== ADAM3A, ADAM metallopeptidase domain 3A (cyritestin 1), Sus scrofa ==

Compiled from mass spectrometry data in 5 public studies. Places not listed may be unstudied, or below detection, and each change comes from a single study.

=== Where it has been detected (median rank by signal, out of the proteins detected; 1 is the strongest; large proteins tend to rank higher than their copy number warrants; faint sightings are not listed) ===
  sperm; rank 330 of 1700 (1 study)
  sperm; rank 380 of 1500 (2 studies, 350 to 410)

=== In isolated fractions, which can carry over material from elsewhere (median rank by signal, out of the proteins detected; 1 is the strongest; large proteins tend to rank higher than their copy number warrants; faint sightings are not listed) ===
  seminal plasma, extracellular vesicles; rank 240 of 1500 (2 studies, 210 to 260)